# Macaca mulatta JAM2, Junctional adhesion molecule B [H9EQL7]

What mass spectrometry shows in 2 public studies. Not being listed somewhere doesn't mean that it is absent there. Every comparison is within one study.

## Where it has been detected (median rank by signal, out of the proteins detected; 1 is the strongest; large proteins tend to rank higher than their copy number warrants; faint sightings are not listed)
hypothalamus — rank 1600 of 6100 (1 study)
lung — rank 2100 of 6200 (1 study)
superior temporal gyrus — rank 2100 of 6000 (1 study)
supramarginal gyrus — rank 2200 of 6200 (1 study)
hippocampus — rank 2300 of 5800 (1 study)
frontal pole — rank 2700 of 6000 (1 study)
uterus — rank 3300 of 4800 (1 study)

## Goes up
gestation day 110 vs day 85 — albumin-depleted amniotic fluid from pregnant rhesus macaques — 1.5× (n=7)
gestation day 135 vs day 85 — albumin-depleted amniotic fluid from pregnant rhesus macaques — 2.3× (n=7)